Pseudomonas putida envZ – histidine kinase

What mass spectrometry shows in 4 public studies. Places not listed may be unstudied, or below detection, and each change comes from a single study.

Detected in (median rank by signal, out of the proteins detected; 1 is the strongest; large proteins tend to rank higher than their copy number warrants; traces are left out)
cultured cells — no. 1800 of 2900 (2 studies, 1400 to 2300)

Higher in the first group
Pseudomonas putida KT2440 strain HGL0496 cultured in M9 glucose medium; isoprenol vs no isoprenol: 2.4× (n=3)
Pseudomonas putida KT2440 strain HGL0500 cultured in M9 glucose medium; isoprenol vs no isoprenol: 2.1× (n=3)
Pseudomonas putida KT2440 wild-type strain cultures; acetate vs glucose as carbon source: 2.8× (n=3)